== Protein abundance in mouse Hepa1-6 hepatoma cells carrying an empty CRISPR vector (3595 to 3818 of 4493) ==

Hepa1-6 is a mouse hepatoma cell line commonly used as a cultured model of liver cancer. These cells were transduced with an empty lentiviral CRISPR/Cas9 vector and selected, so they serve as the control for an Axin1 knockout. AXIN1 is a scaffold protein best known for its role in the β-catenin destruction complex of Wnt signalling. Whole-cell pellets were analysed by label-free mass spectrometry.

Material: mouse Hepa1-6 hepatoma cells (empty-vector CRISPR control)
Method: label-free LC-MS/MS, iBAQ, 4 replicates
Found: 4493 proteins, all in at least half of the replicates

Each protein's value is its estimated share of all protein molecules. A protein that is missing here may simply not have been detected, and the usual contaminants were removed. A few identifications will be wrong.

3595. Endoplasmic reticulum aminopeptidase 1 (Erap1) [Q9EQH2] [30 ppm]
3596. cytochrome c oxidase protein 20 homolog (Fam36a) [21313516] [30 ppm]
3597. DNA polymerase alpha catalytic subunit (Pola1) [P33609] [30 ppm]
3598. Kinesin-1 heavy chain (Kif5b) [Q61768] [30 ppm]
3599. Serine incorporator 3 (Serinc3) [Q9QZI9] [30 ppm, found in 3 of 4]
3600. Pogo transposable element with ZNF domain (Pogz) [Q8BZH4] [30 ppm]
3601. Sarcolemmal membrane-associated protein (Slmap) [Q3URD3] [30 ppm]
3602. S-adenosylhomocysteine hydrolase-like protein 1 (Ahcyl1) [Q80SW1] [30 ppm]
3603. Tyrosine-protein phosphatase non-receptor type 23 (Ptpn23) [Q6PB44] [30 ppm]
3604. bifunctional ATP-dependent dihydroxyacetone kinase/FAD-AMP lyase (cyclizing) (Dak) [21703976] [30 ppm]
3605. Immunity-related GTPase family Q protein (Irgq) [Q8VIM9] [30 ppm, found in 2 of 4]
3606. Nucleoside diphosphate kinase, mitochondrial (Nme4) [Q9WV84] [30 ppm]
3607. AP-4 complex subunit epsilon-1 (Ap4e1) [Q80V94] [30 ppm, found in 3 of 4]
3608. Inactive C-alpha-formylglycine-generating enzyme 2 (Sumf2) [Q8BPG6] [30 ppm]
3609. Zinc finger MYM-type protein 2 (Zmym2) [Q9CU65] [30 ppm]
3610. Lysine-specific demethylase 5B (Kdm5b) [Q80Y84] [30 ppm]
3611. Protein transport protein Sec16A (Sec16a) [E9QAT4] [30 ppm]
3612. Tyrosine-protein kinase BAZ1B (Baz1b) [Q9Z277] [30 ppm]
3613. Pre-mRNA-processing factor 6 (Prpf6) [Q91YR7] [30 ppm]
3614. RUN and FYVE domain-containing protein 1 (Rufy1) [Q8BIJ7] [30 ppm]
3615. DNA mismatch repair protein Msh3 (Msh3) [P13705] [30 ppm, found in 3 of 4]
3616. gemin 4 (Gemin4) [262331526] [30 ppm]
3617. U5 small nuclear ribonucleoprotein 200 kDa helicase (Snrnp200) [Q6P4T2] [30 ppm]
3618. protein LAP2 isoform 1 (Erbb2ip) [54607114] [30 ppm]
3619. Annexin A6 (Anxa6) [P14824] [30 ppm]
3620. Pre-mRNA-splicing regulator WTAP (Wtap) [Q9ER69] [30 ppm]
3621. Zinc finger and BTB domain-containing protein 20 (Zbtb20) [Q8K0L9] [30 ppm]
3622. Electron transfer flavoprotein-ubiquinone oxidoreductase, mitochondrial (Etfdh) [Q921G7] [30 ppm]
3623. Lethal(2) giant larvae protein homolog 1 (Llgl1) [Q80Y17] [30 ppm]
3624. IQ domain-containing protein E (Iqce) [Q6PCQ0] [30 ppm, found in 3 of 4]
3625. Charged multivesicular body protein 4c (Chmp4c) [Q9D7F7] [30 ppm]
3626. PIN2/TERF1-interacting telomerase inhibitor 1 (Pinx1) [Q9CZX5] [30 ppm, found in 3 of 4]
3627. Kelch-like protein 22 (Klhl22) [Q99JN2] [30 ppm]
3628. Elongator complex protein 4 (Elp4) [Q9ER73] [30 ppm]
3629. Serine/threonine-protein phosphatase 6 regulatory ankyrin repeat subunit C (Ankrd52) [Q8BTI7] [30 ppm]
3630. Syntaxin-8 (Stx8) [O88983] [30 ppm]
3631. Casein kinase I isoform delta (Csnk1d) [Q9DC28] [30 ppm]
3632. Tyrosine-protein phosphatase non-receptor type 11 (Ptpn11) [P35235] [30 ppm]
3633. Casein kinase I isoform gamma-3 (Csnk1g3) [Q8C4X2] [30 ppm]
3634. RAC-beta serine/threonine-protein kinase (Akt2) [Q60823] [30 ppm]
3635. Structural maintenance of chromosomes protein 4 (Smc4) [Q8CG47] [30 ppm]
3636. general transcription factor 3C polypeptide 3 (Gtf3c3) [75677510] [30 ppm]
3637. CST complex subunit STN1 (Obfc1) [28827826] [30 ppm, found in 3 of 4]
3638. Speckle targeted PIP5K1A-regulated poly(A) polymerase (Tut1) [Q8R3F9] [30 ppm]
3639. E3 ubiquitin-protein ligase ZNRF2 (Znrf2) [Q71FD5] [30 ppm, found in 3 of 4]
3640. Metastasis-associated protein MTA1 (Mta1) [Q8K4B0] [30 ppm]
3641. G patch domain-containing protein 4 (Gpatch4) [Q3TFK5] [29 ppm]
3642. Nucleolar protein 10 (Nol10) [Q5RJG1] [29 ppm]
3643. SCY1-like protein 2 (Scyl2) [Q8CFE4] [29 ppm]
3644. Protein IMPACT (Impact) [O55091] [29 ppm]
3645. 5'-nucleotidase domain-containing protein 1 (Nt5dc1) [Q8C5P5] [29 ppm]
3646. Elongation factor G, mitochondrial (Gfm1) [Q8K0D5] [29 ppm]
3647. Parafibromin (Cdc73) [Q8JZM7] [29 ppm]
3648. Probable RNA polymerase II nuclear localization protein SLC7A6OS (Slc7a6os) [Q7TPE5] [29 ppm]
3649. Uridine-cytidine kinase-like 1 (Uckl1) [Q91YL3] [29 ppm]
3650. MAGUK p55 subfamily member 6 isoform a (Mpp6) [257900524] [29 ppm]
3651. Ubiquitin-conjugating enzyme E2 variant 3 (Uevld) [Q3U1V6] [29 ppm]
3652. Bromodomain-containing protein 7 (Brd7) [O88665] [29 ppm]
3653. EH domain-containing protein 4 (Ehd4) [Q9EQP2] [29 ppm]
3654. SLIT-ROBO Rho GTPase-activating protein 2 (Srgap2) [Q91Z67] [29 ppm]
3655. Lymphocyte-specific helicase (Hells) [Q60848] [29 ppm]
3656. C-Jun-amino-terminal kinase-interacting protein 4 (Spag9) [Q58A65] [29 ppm]
3657. Eukaryotic translation initiation factor 4 gamma 3 (Eif4g3) [Q80XI3] [29 ppm]
3658. Phosphatidylinositol 4,5-bisphosphate 3-kinase catalytic subunit beta isoform (Pik3cb) [Q8BTI9] [29 ppm, found in 3 of 4]
3659. GRIP and coiled-coil domain-containing protein 2 (Gcc2) [Q8CHG3] [29 ppm]
3660. Protein PRRC2C (Prrc2c) [Q3TLH4] [29 ppm]
3661. cGMP-dependent 3',5'-cyclic phosphodiesterase (Pde2a) [Q922S4] [29 ppm]
3662. NF-kappa-B inhibitor beta (Nfkbib) [Q60778] [29 ppm, found in 3 of 4]
3663. Nuclear receptor coactivator 3 (Ncoa3) [O09000] [29 ppm]
3664. Rab3 GTPase-activating protein catalytic subunit (Rab3gap1) [Q80UJ7] [29 ppm]
3665. Heat shock 70 kDa protein 4L (Hspa4l) [P48722] [29 ppm]
3666. Targeting protein for Xklp2 (Tpx2) [A2APB8] [29 ppm]
3667. DNA mismatch repair protein Mlh1 (Mlh1) [Q9JK91] [29 ppm]
3668. AMSH-like protease (Stambpl1) [Q76N33] [29 ppm]
3669. Endoplasmic reticulum transmembrane helix translocase (Atp13a1) [Q9EPE9] [29 ppm]
3670. 2-oxoisovalerate dehydrogenase subunit alpha, mitochondrial (Bckdha) [P50136] [29 ppm, found in 2 of 4]
3671. Protein FAM32A (Fam32a) [Q9CR80] [29 ppm, found in 2 of 4]
3672. Unconventional prefoldin RPB5 interactor (Uri1) [Q3TLD5] [29 ppm]
3673. Nucleoprotein TPR (Tpr) [F6ZDS4] [29 ppm]
3674. HBS1-like protein (Hbs1l) [Q69ZS7] [29 ppm]
3675. CXXC-type zinc finger protein 1 (Cxxc1) [Q9CWW7] [29 ppm]
3676. RNA polymerase II elongation factor ELL (Ell) [O08856] [29 ppm]
3677. RNA helicase aquarius (Aqr) [Q8CFQ3] [29 ppm]
3678. SR-related and CTD-associated factor 8 (Scaf8) [Q6DID3] [29 ppm]
3679. SWI/SNF-related matrix-associated actin-dependent regulator of chromatin subfamily A member 4 (Smarca4) [Q3TKT4] [29 ppm]
3680. E3 ubiquitin-protein ligase Itchy (Itch) [Q8C863] [29 ppm]
3681. Structural maintenance of chromosomes protein 3 (Smc3) [Q9CW03] [29 ppm]
3682. Membralin (Tmem259) [Q8CIV2] [29 ppm, found in 2 of 4]
3683. V-type proton ATPase subunit H (Atp6v1h) [Q8BVE3] [29 ppm]
3684. Large ribosomal subunit protein mL38 (Mrpl38) [Q8K2M0] [29 ppm]
3685. Calcium/calmodulin-dependent protein kinase type II subunit gamma (Camk2g) [Q923T9] [29 ppm]
3686. Programmed cell death protein 2 (Pdcd2) [P46718] [29 ppm, found in 2 of 4]
3687. Mitochondrial inner membrane m-AAA protease component AFG3L1 (Afg3l1) [Q920A7] [29 ppm]
3688. Stromal membrane-associated protein 2 (Smap2) [Q7TN29] [29 ppm]
3689. Ubiquitin-like protein 7 (Ubl7) [Q91W67] [28 ppm]
3690. Succinate-semialdehyde dehydrogenase, mitochondrial (Aldh5a1) [Q8BWF0] [28 ppm, found in 2 of 4]
3691. NADH dehydrogenase [ubiquinone] iron-sulfur protein 6, mitochondrial (Ndufs6) [P52503] [28 ppm, found in 2 of 4]
3692. Serine/threonine-protein kinase TBK1 (Tbk1) [Q9WUN2] [28 ppm]
3693. AP-3 complex subunit delta-1 (Ap3d1) [O54774] [28 ppm]
3694. Mitotic interactor and substrate of PLK1 (Misp) [Q9D279] [28 ppm]
3695. HAUS augmin-like complex subunit 1 (Haus1) [Q8BHX1] [28 ppm]
3696. WD repeat domain 36 isoform 1 (Wdr36) [158517940] [28 ppm]
3697. Kinesin-like protein KIF11 (Kif11) [Q6P9P6] [28 ppm]
3698. protein CIP2A (C330027C09Rik) [125858491] [28 ppm, found in 3 of 4]
3699. YTH domain-containing family protein 2 (Ythdf2) [Q91YT7] [28 ppm]
3700. DNA topoisomerase 2-beta (Top2b) [Q64511] [28 ppm]
3701. Paladin (Pald1) [P70261] [28 ppm]
3702. Unconventional myosin-VI (Myo6) [Q64331] [28 ppm]
3703. G protein-coupled receptor kinase 6 (Grk6) [O70293] [28 ppm, found in 3 of 4]
3704. Phospholipase A-2-activating protein (Plaa) [P27612] [28 ppm]
3705. Formylglycine-generating enzyme (Sumf1) [Q8R0F3] [28 ppm, found in 3 of 4]
3706. glutamyl-tRNA(Gln) amidotransferase subunit B, mitochondrial precursor (Pet112l) [21450279] [28 ppm]
3707. General transcription factor IIH subunit 1 (Gtf2h1) [Q9DBA9] [28 ppm, found in 2 of 4]
3708. Serine/threonine-protein kinase mTOR (Mtor) [Q9JLN9] [28 ppm]
3709. Serine/threonine-protein phosphatase 6 regulatory subunit 3 (Ppp6r3) [Q922D4] [28 ppm]
3710. ATPase family AAA domain-containing protein 2 (Atad2) [Q8CDM1] [28 ppm]
3711. Cytoplasmic dynein 1 heavy chain 1 (Dync1h1) [Q9JHU4] [28 ppm]
3712. Pleckstrin homology-like domain family A member 3 (Phlda3) [Q9WV95] [28 ppm]
3713. Replication factor C subunit 1 (Rfc1) [P35601] [28 ppm]
3714. Disintegrin and metalloproteinase domain-containing protein 9 (Adam9) [Q61072] [28 ppm, found in 3 of 4]
3715. Vesicle transport through interaction with t-SNAREs homolog 1A (Vti1a) [O89116] [28 ppm]
3716. Serine/threonine-protein kinase TAO3 (Taok3) [Q8BYC6] [28 ppm]
3717. Fibronectin (Fn1) [P11276] [28 ppm]
3718. mRNA-decapping enzyme 1A (Dcp1a) [Q91YD3] [28 ppm, found in 3 of 4]
3719. Peroxisomal targeting signal 1 receptor (Pex5) [O09012] [28 ppm]
3720. Citron Rho-interacting kinase (Cit) [P49025] [28 ppm, found in 3 of 4]
3721. Neurofibromin (Nf1) [Q04690] [28 ppm]
3722. Cleavage and polyadenylation specificity factor subunit 2 (Cpsf2) [O35218] [28 ppm]
3723. G kinase-anchoring protein 1 (Gkap1) [Q9JMB0] [28 ppm]
3724. Transcriptional coactivator YAP1 (Yap1) [P46938] [28 ppm]
3725. RNA-binding motif protein, X chromosome (Rbmx) [Q9WV02] [28 ppm, found in 3 of 4]
3726. [Pyruvate dehydrogenase [acetyl-transferring]]-phosphatase 1, mitochondrial (Pdp1) [Q3UV70] [28 ppm]
3727. HCLS1-associated protein X-1 (Hax1) [O35387] [28 ppm]
3728. Phosphatidylinositol 4,5-bisphosphate 3-kinase catalytic subunit alpha isoform (Pik3ca) [P42337] [28 ppm]
3729. Nucleolar protein 9 (Nop9) [Q8BMC4] [28 ppm]
3730. Ankyrin-2 (Ank2) [Q8C8R3] [28 ppm]
3731. Tubulin-specific chaperone C (Tbcc) [Q8VCN9] [28 ppm]
3732. Endoplasmic reticulum-Golgi intermediate compartment protein 2 (Ergic2) [Q9CR89] [28 ppm]
3733. Ubiquitin-conjugating enzyme E2 Q2 (Ube2q2) [Q8K2Z8] [28 ppm, found in 3 of 4]
3734. Bromodomain-containing protein 3 (Brd3) [Q8K2F0] [27 ppm]
3735. transcription elongation factor B polypeptide 3 (Tceb3) [31543847] [27 ppm]
3736. N-acetyl-D-glucosamine kinase (Nagk) [Q9QZ08] [27 ppm, found in 3 of 4]
3737. Kinesin-like protein KIF23 (Kif23) [E9Q5G3] [27 ppm]
3738. RNA N(6)-adenosine-methyltransferase METTL16 (Mettl16) [Q9CQG2] [27 ppm]
3739. Tubulin-specific chaperone D (Tbcd) [Q8BYA0] [27 ppm]
3740. GPI-anchor transamidase component PIGS (Pigs) [Q6PD26] [27 ppm]
3741. Acyl-CoA desaturase 1 (Scd1) [P13516] [27 ppm, found in 2 of 4]
3742. Pyridine nucleotide-disulfide oxidoreductase domain-containing protein 1 (Pyroxd1) [Q3TMV7] [27 ppm, found in 3 of 4]
3743. Structural maintenance of chromosomes protein 1A (Smc1a) [Q9CU62] [27 ppm]
3744. Eukaryotic translation initiation factor 4E-binding protein 2 (Eif4ebp2) [P70445] [27 ppm, found in 2 of 4]
3745. Protein zyg-11 homolog B (Zyg11b) [Q3UFS0] [27 ppm]
3746. ER degradation-enhancing alpha-mannosidase-like protein 3 (Edem3) [Q2HXL6] [27 ppm]
3747. Talin-1 (Tln1) [P26039] [27 ppm]
3748. Cytoplasmic FMR1-interacting protein 1 (Cyfip1) [Q7TMB8] [27 ppm]
3749. Ribosome-releasing factor 2, mitochondrial (Gfm2) [Q8R2Q4] [27 ppm]
3750. ATP-dependent DNA helicase DDX31 (Ddx31) [Q6NZQ2] [27 ppm]
3751. 1-phosphatidylinositol 4,5-bisphosphate phosphodiesterase gamma-1 (Plcg1) [Q62077] [27 ppm]
3752. WW domain-containing adapter protein with coiled-coil-like isoform 1 (LOC101056456) [407262333] [27 ppm]
3753. Junction plakoglobin (Jup) [Q02257] [27 ppm]
3754. Importin-11 (Ipo11) [Q8K2V6] [27 ppm]
3755. Actin-related protein 5 (Actr5) [Q80US4] [27 ppm]
3756. Inhibitor of Bruton tyrosine kinase (Ibtk) [Q6ZPR6] [27 ppm]
3757. Mevalonate kinase (Mvk) [Q9R008] [27 ppm]
3758. tRNA-dihydrouridine(47) synthase [NAD(P)(+)]-like (Dus3l) [Q91XI1] [27 ppm]
3759. Spliceosome associated factor 3, U4/U6 recycling protein (Sart3) [Q9JLI8] [27 ppm]
3760. Conserved oligomeric Golgi complex subunit 7 (Cog7) [Q3UM29] [27 ppm]
3761. Mitochondrial carrier homolog 1 (Mtch1) [Q791T5] [27 ppm]
3762. Scavenger receptor class B member 1 (Scarb1) [Q61009] [27 ppm, found in 2 of 4]
3763. Ubiquitin-protein ligase E3C (Ube3c) [Q80U95] [27 ppm]
3764. Large subunit GTPase 1 homolog (Lsg1) [Q3UM18] [27 ppm]
3765. Serine/threonine-protein kinase MRCK alpha (Cdc42bpa) [Q3UU96] [27 ppm]
3766. Switch-associated protein 70 (Swap70) [Q6A028] [27 ppm]
3767. Aprataxin and PNK-like factor (Aplf) [Q9D842] [27 ppm]
3768. Paired amphipathic helix protein Sin3a (Sin3a) [Q60520] [27 ppm]
3769. Inhibitor of nuclear factor kappa-B kinase-interacting protein (Ikbip) [Q9DBZ1] [27 ppm]
3770. Vam6/Vps39-like protein (Vps39) [Q8R5L3] [27 ppm]
3771. Nucleolar GTP-binding protein 2 (Gnl2) [Q99LH1] [27 ppm]
3772. TBC1 domain family member 10B (Tbc1d10b) [Q8BHL3] [27 ppm, found in 3 of 4]
3773. Receptor-type tyrosine-protein phosphatase alpha (Ptpra) [P18052] [27 ppm]
3774. Chromodomain-helicase-DNA-binding protein 4 (Chd4) [Q6PDQ2] [27 ppm]
3775. Gem-associated protein 5 (Gemin5) [Q8BX17] [27 ppm]
3776. tRNA (guanine-N(7)-)-methyltransferase non-catalytic subunit WDR4 (Wdr4) [Q9EP82] [27 ppm]
3777. ARF GTPase-activating protein GIT1 (Git1) [Q68FF6] [27 ppm]
3778. GCN1 general control of amino-acid synthesis 1-like 1 (Gcn1l1) [112807186] [27 ppm]
3779. AT-rich interactive domain-containing protein 2 (Arid2) [E9Q7E2] [27 ppm]
3780. eIF-2-alpha kinase GCN2 (Eif2ak4) [Q9QZ05] [27 ppm]
3781. FERM, ARHGEF and pleckstrin domain-containing protein 1 (Farp1) [F8VPU2] [27 ppm]
3782. Integrator complex subunit 4 (Ints4) [Q8CIM8] [27 ppm]
3783. Lysophosphatidylserine lipase ABHD12 (Abhd12) [Q99LR1] [27 ppm]
3784. Ribonuclease H2 subunit B (Rnaseh2b) [Q80ZV0] [27 ppm, found in 3 of 4]
3785. elongator complex protein 1 (Ikbkap) [158937298] [27 ppm]
3786. uncharacterized methyltransferase WBSCR22 (Wbscr22) [125988405] [27 ppm]
3787. Nuclear pore complex protein Nup214 (Nup214) [Q80U93] [27 ppm]
3788. Formin-like protein 2 (Fmnl2) [A2APV2] [27 ppm]
3789. Fos-related antigen 2 (Fosl2) [P47930] [27 ppm, found in 2 of 4]
3790. Rab11 family-interacting protein 1 (Rab11fip1) [Q9D620] [27 ppm]
3791. Actin-related protein 2/3 complex subunit 1A (Arpc1a) [Q9R0Q6] [27 ppm]
3792. DNA-directed RNA polymerase I subunit RPA49 (Polr1e) [Q8K202] [27 ppm]
3793. STAM-binding protein (Stambp) [Q9CQ26] [27 ppm]
3794. Zinc finger FYVE domain-containing protein 16 (Zfyve16) [Q80U44] [27 ppm]
3795. Histone deacetylase 7 (Hdac7) [Q8C2B3] [27 ppm, found in 2 of 4]
3796. Exportin-4 (Xpo4) [Q9ESJ0] [27 ppm]
3797. Cell growth regulator with EF hand domain protein 1 (Cgref1) [Q8R1U2] [27 ppm]
3798. poliovirus receptor-related protein 2 isoform 1 precursor (Pvrl2) [228480273] [26 ppm, found in 3 of 4]
3799. superkiller viralicidic activity 2-like (Skiv2l) [87252727] [26 ppm]
3800. tRNA endonuclease ANKZF1 (Ankzf1) [Q80UU1] [26 ppm]
3801. nucleosome-remodeling factor subunit BPTF (Bptf) [140969817] [26 ppm]
3802. General transcription and DNA repair factor IIH helicase/translocase subunit XPB (Ercc3) [P49135] [26 ppm]
3803. 3-hydroxyisobutyryl-CoA hydrolase, mitochondrial (Hibch) [Q8QZS1] [26 ppm]
3804. Hyaluronan mediated motility receptor (Hmmr) [Q00547] [26 ppm]
3805. RalBP1-associated Eps domain-containing protein 1 (Reps1) [O54916] [26 ppm]
3806. Villin-like protein (Vill) [Q91YD6] [26 ppm]
3807. Vacuolar protein sorting-associated protein 18 homolog (Vps18) [Q8R307] [26 ppm]
3808. pre-mRNA 3' end processing protein WDR33 (Wdr33) [Q8K4P0] [26 ppm]
3809. Integrator complex subunit 3 (Ints3) [Q7TPD0] [26 ppm]
3810. minor histocompatibility protein HA-1 isoform 1 (Hmha1) [218156343] [26 ppm]
3811. Pre-mRNA-processing-splicing factor 8 (Prpf8) [Q99PV0] [26 ppm]
3812. Long-chain fatty acid transport protein 4 (Slc27a4) [Q91VE0] [26 ppm]
3813. Opioid growth factor receptor (Ogfr) [Q99PG2] [26 ppm]
3814. UDP glucuronosyltransferase 2 family, polypeptide B35 precursor (Ugt2b35) [27370342] [26 ppm]
3815. Tight junction-associated protein 1 (Tjap1) [Q9DCD5] [26 ppm]
3816. Protein NDRG3 (Ndrg3) [Q9QYF9] [26 ppm]
3817. Transcription elongation factor SPT5 (Supt5h) [O55201] [26 ppm]
3818. Inositol hexakisphosphate and diphosphoinositol-pentakisphosphate kinase 2 (Ppip5k2) [Q6ZQB6] [26 ppm]